Title: 50S ribosomal protein L6 (rplF), Aggregatibacter aphrophilus

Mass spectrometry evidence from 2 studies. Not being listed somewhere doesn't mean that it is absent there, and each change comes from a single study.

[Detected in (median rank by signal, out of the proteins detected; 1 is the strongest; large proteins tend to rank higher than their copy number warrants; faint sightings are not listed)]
cultured cells: #64 of 1600 (1 study)
HGEK-16 gingival keratinocytes (Homo sapiens with Aggregatibacter aphrophilus with Aggregatibacter actinomycetemcomitans): #2100 of 3300 (1 study)

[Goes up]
HK83 Δtle5 Δglh vs wild-type HK83, both with A. actinomycetemcomitans JP2, in immortalized human gingival keratinocyte HGEK-16 cells: 2.3x (n=6)